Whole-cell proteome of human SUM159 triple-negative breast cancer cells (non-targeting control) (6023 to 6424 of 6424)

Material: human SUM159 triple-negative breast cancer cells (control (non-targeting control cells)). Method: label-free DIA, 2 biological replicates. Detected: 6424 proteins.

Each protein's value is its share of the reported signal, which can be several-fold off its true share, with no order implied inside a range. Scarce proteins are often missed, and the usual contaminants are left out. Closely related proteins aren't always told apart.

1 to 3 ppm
ABCB10 – ATP-binding cassette sub-family B member 10, mitochondrial
ABCD1 – ATP-binding cassette sub-family D member 1
ABHD6 – Monoacylglycerol lipase ABHD6
ABL1 – Tyrosine-protein kinase ABL1
ACAP3 – Arf-GAP with coiled-coil, ANK repeat and PH domain-containing protein 3
ACSS1 – Acetyl-coenzyme A synthetase 2-like, mitochondrial
ADAMTSL4 – ADAMTS-like protein 4
ADGRG6 – Adhesion G-protein coupled receptor G6
AFAP1L1 – Actin filament-associated protein 1-like 1
AFF1 – AF4/FMR2 family member 1
AKAP12 – A-kinase anchor protein 12
AKIRIN2 – Akirin-2
ALG12 – Dol-P-Man:Man(7)GlcNAc(2)-PP-Dol alpha-1,6-mannosyltransferase
ALKBH3 – Alpha-ketoglutarate-dependent dioxygenase alkB homolog 3
AMER1 – APC membrane recruitment protein 1
AMFR – E3 ubiquitin-protein ligase AMFR
AMOTL1 – Angiomotin-like protein 1
ANKRD26 – Ankyrin repeat domain-containing protein 26
AP5B1 – AP-5 complex subunit beta-1
APOOL – MICOS complex subunit MIC27
APPBP2 – Amyloid protein-binding protein 2
ARF4 – ADP-ribosylation factor 4
ARHGAP22 – Rho GTPase-activating protein 22
ARHGAP23 – Rho GTPase-activating protein 23
ARHGAP24 – Rho GTPase-activating protein 24
ARHGEF10L – Rho guanine nucleotide exchange factor 10-like protein
ARHGEF26 – Rho guanine nucleotide exchange factor 26
ASB9 – Ankyrin repeat and SOCS box protein 9
ASPHD1 – Aspartate beta-hydroxylase domain-containing protein 1
ATF7 – Cyclic AMP-dependent transcription factor ATF-7
ATXN1 – Ataxin-1
AXIN1 – Axin-1
B2M – Beta-2-microglobulin
BBS2 – BBSome complex member BBS2
BBS7 – BBSome complex member BBS7
BDP1 – Transcription factor TFIIIB component B'' homolog
BLOC1S6 – Biogenesis of lysosome-related organelles complex 1 subunit 6
BLTP2 – Bridge-like lipid transfer protein family member 2
BOLA3 – BolA-like protein 3
BORCS8 – BLOC-1-related complex subunit 8
BRWD3 – Bromodomain and WD repeat-containing protein 3
BTBD10 – BTB/POZ domain-containing protein 10
C12orf60 – Uncharacterized protein C12orf60
C1GALT1C1 – C1GALT1-specific chaperone 1
C1orf159 – Uncharacterized protein C1orf159
C1RL – Complement C1r subcomponent-like protein
CAMKMT – Calmodulin-lysine N-methyltransferase
CARD10 – Caspase recruitment domain-containing protein 10
CCDC102A – Coiled-coil domain-containing protein 102A
CCDC18 – Coiled-coil domain-containing protein 18
CCDC186 – Coiled-coil domain-containing protein 186
CCDC34 – Coiled-coil domain-containing protein 34
CCDC88C – Protein Daple
CCNL2 – Cyclin-L2
CCSER2 – Serine-rich coiled-coil domain-containing protein 2
CDC20 – Cell division cycle protein 20 homolog
CDC6 – Cell division control protein 6 homolog
CDK14 – Cyclin-dependent kinase 14
CDR2 – Cerebellar degeneration-related protein 2
CDR2L – Cerebellar degeneration-related protein 2-like
CEMIP2 – Cell surface hyaluronidase CEMIP2
CENPQ – Centromere protein Q
CENPT – Centromere protein T
CEP152 – Centrosomal protein of 152 kDa
CEP164 – Centrosomal protein of 164 kDa
CEP85L – Centrosomal protein of 85 kDa-like
CFAP410 – Cilia- and flagella-associated protein 410
CFH – Complement factor H
CHD6 – Chromodomain-helicase-DNA-binding protein 6
CHST2 – Carbohydrate sulfotransferase 2
CLCN2 – Chloride channel protein 2
CLCN3 – H(+)/Cl(-) exchange transporter 3
CLSTN1 – Calsyntenin-1
CNTRL – Centriolin
COL5A2 – Collagen alpha-2(V) chain
CPQ – Carboxypeptidase Q
CRADD – Death domain-containing protein CRADD
CRAT – Carnitine O-acetyltransferase
CREBZF – CREB/ATF bZIP transcription factor
CRY1 – Cryptochrome-1
CRYBG1 – Beta/gamma crystallin domain-containing protein 1
CSGALNACT2 – Chondroitin sulfate N-acetylgalactosaminyltransferase 2
CSNK1G1 – Casein kinase I isoform gamma-1
CTNNAL1 – Alpha-catulin
CUL7 – Cullin-7
CYBC1 – Cytochrome b-245 chaperone 1
CYREN – Cell cycle regulator of non-homologous end joining
DCBLD2 – Discoidin, CUB and LCCL domain-containing protein 2
DDIT3 – DNA damage-inducible transcript 3 protein
DENND3 – DENN domain-containing protein 3
DGCR6L – Protein DGCR6L
DGKE – Diacylglycerol kinase epsilon
DGKI – Diacylglycerol kinase iota
DGKQ – Diacylglycerol kinase theta
DIXDC1 – Dixin
DNA2 – DNA replication ATP-dependent helicase/nuclease DNA2
DNAJC1 – DnaJ homolog subfamily C member 1
DPH5 – Diphthine methyl ester synthase
DSTYK – Dual serine/threonine and tyrosine protein kinase
DYNC2LI1 – Cytoplasmic dynein 2 light intermediate chain 1
EBF3/EBF2/EBF1 – Transcription factor COE3
ECHDC3 – Enoyl-CoA hydratase domain-containing protein 3, mitochondrial
EDIL3 – EGF-like repeat and discoidin I-like domain-containing protein 3
EIF2AK1 – Eukaryotic translation initiation factor 2-alpha kinase 1
ELF1 – ETS-related transcription factor Elf-1
ELF2 – ETS-related transcription factor Elf-2
ENTPD6 – Ectonucleoside triphosphate diphosphohydrolase 6
EPHA7 – Ephrin type-A receptor 7
ERN1 – Serine/threonine-protein kinase/endoribonuclease IRE1
ESCO1 – N-acetyltransferase ESCO1
EVI5L – EVI5-like protein
FAM171A1 – Protein FAM171A1
FAN1 – Fanconi-associated nuclease 1
FANCA – Fanconi anemia group A protein
FANCM – Fanconi anemia group M protein
FBH1 – F-box DNA helicase 1
FBXW8 – F-box/WD repeat-containing protein 8
FECH – Ferrochelatase, mitochondrial
FGF4 – Fibroblast growth factor 4
FKBPL – FK506-binding protein-like
FLCN – Folliculin
FNIP1 – Folliculin-interacting protein 1
FOCAD – Focadhesin
FUT8 – Alpha-(1,6)-fucosyltransferase
GAB1 – GRB2-associated-binding protein 1
GALNT11 – Polypeptide N-acetylgalactosaminyltransferase 11
GALNT15 – Polypeptide N-acetylgalactosaminyltransferase 15
GALT – Galactose-1-phosphate uridylyltransferase
GAS2L3 – GAS2-like protein 3
GCNT1 – Beta-1,3-galactosyl-O-glycosyl-glycoprotein beta-1,6-N-acetylglucosaminyltransferase
GDPD1 – Lysophospholipase D GDPD1
GDPGP1 – GDP-D-glucose phosphorylase 1
GHITM – Growth hormone-inducible transmembrane protein
GJA1 – Gap junction alpha-1 protein
GLI3 – Transcriptional activator GLI3
GNA15 – Guanine nucleotide-binding protein subunit alpha-15
GPANK1 – G patch domain and ankyrin repeat-containing protein 1
GPAT3 – Glycerol-3-phosphate acyltransferase 3
GPRIN1 – G protein-regulated inducer of neurite outgrowth 1
HACE1 – E3 ubiquitin-protein ligase HACE1
HDDC3 – Guanosine-3',5'-bis(diphosphate) 3'-pyrophosphohydrolase MESH1
HGFAC – Hepatocyte growth factor activator serine protease
HHIP – Hedgehog-interacting protein
HROB – Homologous recombination OB-fold protein
HSD17B7 – 3-keto-steroid reductase/17-beta-hydroxysteroid dehydrogenase 7
IFIT2 – Interferon-induced protein with tetratricopeptide repeats 2
IFT57 – Intraflagellar transport protein 57 homolog
INO80D – INO80 complex subunit D
INPP4B – Inositol polyphosphate 4-phosphatase type II
INPP5E – Phosphatidylinositol polyphosphate 5-phosphatase type IV
ITPR2 – Inositol 1,4,5-trisphosphate-gated calcium channel ITPR2
ITPRIPL2 – Inositol 1,4,5-trisphosphate receptor-interacting protein-like 2
JCAD – Junctional cadherin 5-associated protein
KBTBD6 – Kelch repeat and BTB domain-containing protein 6
KBTBD8 – Kelch repeat and BTB domain-containing protein 8
KCNQ5 – Potassium voltage-gated channel subfamily KQT member 5
KCTD10 – BTB/POZ domain-containing adapter for CUL3-mediated RhoA degradation protein 3
KCTD21 – BTB/POZ domain-containing protein KCTD21
KDM6B – Lysine-specific demethylase 6B
KDM8 – Bifunctional peptidase and arginyl-hydroxylase JMJD5
KIAA0513 – Uncharacterized protein KIAA0513
KIAA1549 – UPF0606 protein KIAA1549
KIZ – Centrosomal protein kizuna
KLF10 – Krueppel-like factor 10
KLHL22 – Kelch-like protein 22
KLHL7 – Kelch-like protein 7
KLHL8 – Kelch-like protein 8
LRRC8E – Volume-regulated anion channel subunit LRRC8E
LYST – Lysosomal-trafficking regulator
MAGEC1 – Melanoma-associated antigen C1
MAGI1 – Membrane-associated guanylate kinase, WW and PDZ domain-containing protein 1
MAML1 – Mastermind-like protein 1
MAP3K1 – Mitogen-activated protein kinase kinase kinase 1
MAP3K11 – Mitogen-activated protein kinase kinase kinase 11
MAP3K6 – Mitogen-activated protein kinase kinase kinase 6
MAPK6 – Mitogen-activated protein kinase 6
MBNL2 – Muscleblind-like protein 2
MCM8 – DNA helicase MCM8
MCM9 – DNA helicase MCM9
MCPH1 – Microcephalin
METTL25 – Probable methyltransferase-like protein 25
MICU1 – Calcium uptake protein 1, mitochondrial
MLYCD – Malonyl-CoA decarboxylase, mitochondrial
MMAA – Methylmalonic aciduria type A protein, mitochondrial
MND1 – Meiotic nuclear division protein 1 homolog
MON1B – Vacuolar fusion protein MON1 homolog B
MORC4 – MORC family CW-type zinc finger protein 4
MROH1 – Maestro heat-like repeat-containing protein family member 1
MRPS14 – Small ribosomal subunit protein uS14m
MRPS25 – Small ribosomal subunit protein mS25
MRPS5 – Small ribosomal subunit protein uS5m
MYLK – Myosin light chain kinase, smooth muscle
MYNN – Myoneurin
MYO9A – Unconventional myosin-IXa
N4BP2 – NEDD4-binding protein 2
NBEAL1 – Neurobeachin-like protein 1
NCOA1 – Nuclear receptor coactivator 1
NDST2 – Bifunctional heparan sulfate N-deacetylase/N-sulfotransferase 2
NDUFA8 – NADH dehydrogenase [ubiquinone] 1 alpha subcomplex subunit 8
NEK1 – Serine/threonine-protein kinase Nek1
NET1 – Neuroepithelial cell-transforming gene 1 protein
NFIL3 – Nuclear factor interleukin-3-regulated protein
NKIRAS1 – NF-kappa-B inhibitor-interacting Ras-like protein 1
NOTCH3 – Neurogenic locus notch homolog protein 3
NPHP4 – Nephrocystin-4
NPRL2 – GATOR1 complex protein NPRL2
NSUN3 – tRNA (cytosine(34)-C(5))-methyltransferase, mitochondrial
NUBPL – Iron-sulfur cluster transfer protein NUBPL
PABIR1 – PPP2R1A-PPP2R2A-interacting phosphatase regulator 1
PAFAH1B2 – Platelet-activating factor acetylhydrolase IB subunit alpha2
PARD3B – Partitioning defective 3 homolog B
PCOLCE2 – Procollagen C-endopeptidase enhancer 2
PDSS1 – All trans-polyprenyl-diphosphate synthase PDSS1
PEX7 – Peroxisomal targeting signal 2 receptor
PKD2 – Polycystin-2
PLAGL2 – Zinc finger protein PLAGL2
PLCD3 – 1-phosphatidylinositol 4,5-bisphosphate phosphodiesterase delta-3
PLEK2 – Pleckstrin-2
PLEKHG2 – Pleckstrin homology domain-containing family G member 2
PLK4 – Serine/threonine-protein kinase PLK4
POC1A – POC1 centriolar protein homolog A
POLL – DNA polymerase lambda
PPARD – Peroxisome proliferator-activated receptor delta
PPM1L – Protein phosphatase 1L
PRKCH – Protein kinase C eta type
PRMT7 – Protein arginine N-methyltransferase 7
PTPN3 – Tyrosine-protein phosphatase non-receptor type 3
RAB22A – Ras-related protein Rab-22A
RASSF8 – Ras association domain-containing protein 8
RBFA – Putative ribosome-binding factor A, mitochondrial
RBL2 – Retinoblastoma-like protein 2
RBM23 – Probable RNA-binding protein 23
RBM41 – RNA-binding protein 41
RCOR3 – REST corepressor 3
RESF1 – Retroelement silencing factor 1
REV1 – DNA repair protein REV1
RFX7 – DNA-binding protein RFX7
RMI1 – RecQ-mediated genome instability protein 1
ROBO1 – Roundabout homolog 1
RPP40 – Ribonuclease P protein subunit p40
RPS26 – Small ribosomal subunit protein eS26
SBNO2 – Protein strawberry notch homolog 2
SCAPER – S phase cyclin A-associated protein in the endoplasmic reticulum
SCARF2 – Scavenger receptor class F member 2
SCOC – Short coiled-coil protein
SDC4 – Syndecan-4
SDCCAG8 – Serologically defined colon cancer antigen 8
SEC11C – Signal peptidase complex catalytic subunit SEC11C
SELENBP1 – Methanethiol oxidase
SENP6 – Sentrin-specific protease 6
SETD5 – Histone-lysine N-methyltransferase SETD5
SHROOM3 – Protein Shroom3
SIK2 – Serine/threonine-protein kinase SIK2
SIPA1L2 – Signal-induced proliferation-associated 1-like protein 2
SIRT7 – NAD-dependent protein deacetylase sirtuin-7
SKA1 – SKA complex subunit 1
SLC27A2 – Long-chain fatty acid transport protein 2
SLC4A7 – Sodium bicarbonate cotransporter 3
SNAP47 – Synaptosomal-associated protein 47
SNAPC3 – snRNA-activating protein complex subunit 3
SNUPN – Snurportin-1
SNX19 – Sorting nexin-19
SPRED2 – Sprouty-related, EVH1 domain-containing protein 2
SQLE – Squalene monooxygenase
STIL – SCL-interrupting locus protein
STK40 – Serine/threonine-protein kinase 40
STRADA – STE20-related kinase adapter protein alpha
SUPT20H – Transcription factor SPT20 homolog
SYNE3 – Nesprin-3
SYTL1 – Synaptotagmin-like protein 1
SYTL4 – Synaptotagmin-like protein 4
TAPBPL – Tapasin-related protein
TBC1D12 – TBC1 domain family member 12
TECPR1 – Tectonin beta-propeller repeat-containing protein 1
TEPSIN – AP-4 complex accessory subunit Tepsin
TET2 – Methylcytosine dioxygenase TET2
TGFB2 – Transforming growth factor beta-2 proprotein
TGIF2LY/TGIF2LX – Homeobox protein TGIF2LY
THAP3 – THAP domain-containing protein 3
THAP4 – Peroxynitrite isomerase THAP4
TICRR – Treslin
TLE2 – Transducin-like enhancer protein 2
TLN2 – Talin-2
TMEM70 – Transmembrane protein 70, mitochondrial
TOR1AIP2 – Torsin-1A-interacting protein 2
TOR4A – Torsin-4A
TOX2 – TOX high mobility group box family member 2
TRAF3IP1 – TRAF3-interacting protein 1
TRAF3IP2 – E3 ubiquitin ligase TRAF3IP2
TRAF5 – TNF receptor-associated factor 5
TRIM2 – Tripartite motif-containing protein 2
TRIM8 – E3 ubiquitin-protein ligase TRIM8
TSC22D3 – TSC22 domain family protein 3
TULP3 – Tubby-related protein 3
TWIST2 – Twist-related protein 2
UPF3A – Regulator of nonsense transcripts 3A
USP31 – Ubiquitin carboxyl-terminal hydrolase 31
USP33 – Ubiquitin carboxyl-terminal hydrolase 33
USP35 – Ubiquitin carboxyl-terminal hydrolase 35
USP45 – Ubiquitin carboxyl-terminal hydrolase 45
VAV3 – Guanine nucleotide exchange factor VAV3
VPS54 – Vacuolar protein sorting-associated protein 54
WDR25 – WD repeat-containing protein 25
WFS1 – Wolframin
WHR1 – Winged helix repair factor 1
WNT5A – Protein Wnt-5a
XIRP2 – Xin actin-binding repeat-containing protein 2
ZBTB4 – Zinc finger and BTB domain-containing protein 4
ZBTB48 – Zinc finger and BTB domain-containing protein 48
ZC3H3 – Zinc finger CCCH domain-containing protein 3
ZCCHC24 – Zinc finger CCHC domain-containing protein 24
ZDHHC12 – Palmitoyltransferase ZDHHC12
ZEB1 – Zinc finger E-box-binding homeobox 1
ZFPM1 – Zinc finger protein ZFPM1
ZFYVE27 – Protrudin
ZMYM6 – Zinc finger MYM-type protein 6
ZNF101 – Zinc finger protein 101
ZNF14 – Zinc finger protein 14
ZNF224 – Zinc finger protein 224
ZNF3 – Zinc finger protein 3
ZNF430 – Zinc finger protein 430
ZNF469 – Zinc finger protein 469
ZNF597 – Zinc finger protein 597
ZNF629 – Zinc finger protein 629
ZNF654 – Zinc finger protein 654
ZNF697 – Zinc finger protein 697
ZNF710 – Zinc finger protein 710
ZNF777 – Zinc finger protein 777
ZNF787 – Zinc finger protein 787
ZRANB3 – DNA annealing helicase and endonuclease ZRANB3
ZSCAN21 – Zinc finger and SCAN domain-containing protein 21
ZSCAN26 – Zinc finger and SCAN domain-containing protein 26
ZXDA/ZXDB – Zinc finger X-linked protein ZXDA

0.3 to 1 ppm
AGTPBP1 – Cytosolic carboxypeptidase 1
AMH – Muellerian-inhibiting factor
ANGEL1 – Protein angel homolog 1
AREL1 – Apoptosis-resistant E3 ubiquitin protein ligase 1
ASH1L – Histone-lysine N-methyltransferase ASH1L
ATP11B – Phospholipid-transporting ATPase IF
BTBD8 – BTB/POZ domain-containing protein 8
C2CD2L – Phospholipid transfer protein C2CD2L
CAMK4 – Calcium/calmodulin-dependent protein kinase type IV
CCDC80 – Coiled-coil domain-containing protein 80
CDC7 – Cell division cycle 7-related protein kinase
CDCA7L – Cell division cycle-associated 7-like protein
CELSR3 – Cadherin EGF LAG seven-pass G-type receptor 3
CEP57L1 – Centrosomal protein CEP57L1
CKAP2L – Cytoskeleton-associated protein 2-like
CLEC3B – Tetranectin
CLOCK – Circadian locomoter output cycles protein kaput
COL4A5 – Collagen alpha-5(IV) chain
CSPP1 – Centrosome and spindle pole-associated protein 1
DCAF8 – DDB1- and CUL4-associated factor 8
DDX60L – Probable ATP-dependent RNA helicase DDX60-like
DENND2B – DENN domain-containing protein 2B
DKK1 – Dickkopf-related protein 1
EAPP – E2F-associated phosphoprotein
EEIG1 – Early estrogen-induced gene 1 protein
FZD7 – Frizzled-7
GDAP1 – Ganglioside-induced differentiation-associated protein 1
GLRX2 – Glutaredoxin-2, mitochondrial
HRH1 – Histamine H1 receptor
IQCE – IQ domain-containing protein E
JAK2 – Tyrosine-protein kinase JAK2
JDP2 – Jun dimerization protein 2
LAGE3 – EKC/KEOPS complex subunit LAGE3
LMTK2 – Serine/threonine-protein kinase LMTK2
LPGAT1 – Acyl-CoA:lysophosphatidylglycerol acyltransferase 1
MAP3K21 – Mitogen-activated protein kinase kinase kinase 21
MCM10 – Protein MCM10 homolog
METTL6 – tRNA N(3)-cytidine methyltransferase METTL6
MRPS16 – Small ribosomal subunit protein bS16m
NEO1 – Neogenin
NR1D1 – Nuclear receptor subfamily 1 group D member 1
NTAN1 – Protein N-terminal asparagine amidohydrolase
PABIR2 – PABIR family member 2
PAG1 – Phosphoprotein associated with glycosphingolipid-enriched microdomains 1
PANK1 – Pantothenate kinase 1
PCDH17 – Protocadherin-17
POGLUT3 – Protein O-glucosyltransferase 3
POLQ – DNA polymerase theta
PRDM4 – PR domain zinc finger protein 4
RBM48 – RNA-binding protein 48
REST – RE1-silencing transcription factor
REV3L – DNA polymerase zeta catalytic subunit
RNF166 – E3 ubiquitin-protein ligase RNF166
SLC1A4 – Neutral amino acid transporter A
SLC2A9 – Solute carrier family 2, facilitated glucose transporter member 9
SMPDL3A – Cyclic GMP-AMP phosphodiesterase SMPDL3A
SNX14 – Sorting nexin-14
TBC1D9 – TBC1 domain family member 9
TCF3 – Transcription factor E2-alpha
TFAP2C – Transcription factor AP-2 gamma
TGFBR2 – TGF-beta receptor type-2
TRDMT1 – tRNA (cytosine(38)-C(5))-methyltransferase
TTC12 – Tetratricopeptide repeat protein 12
USP20 – Ubiquitin carboxyl-terminal hydrolase 20
ZNF121 – Zinc finger protein 121
ZNF324 – Zinc finger protein 324A
ZNF419 – Zinc finger protein 419
ZNF44 – Zinc finger protein 44
ZNF623 – Zinc finger protein 623